## Na-K-Cl Cotransporter homolog (nkcc-1) in Caenorhabditis elegans

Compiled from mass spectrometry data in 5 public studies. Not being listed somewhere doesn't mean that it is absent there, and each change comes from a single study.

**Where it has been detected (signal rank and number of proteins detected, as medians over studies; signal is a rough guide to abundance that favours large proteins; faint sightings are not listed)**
young adult	rank 2200 of 5400 (1 study)
whole animal	rank 3100 of 5500 (2 studies, 2800 to 3400)

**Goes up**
tif-1A RNAi vs control RNAi at adult day 12 — whole adult Caenorhabditis elegans worms fed E. coli HT115 — 1.7-fold (n=5)

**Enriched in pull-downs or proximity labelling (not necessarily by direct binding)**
SUTU-7::TurboID pull-down in maco-1 mutant vs SEC-61.B TurboID control — streptavidin pull-downs of biotinylated proteins from whole L4/young adult Caenorhabditis elegans MP3 strain — 2-fold (n=3)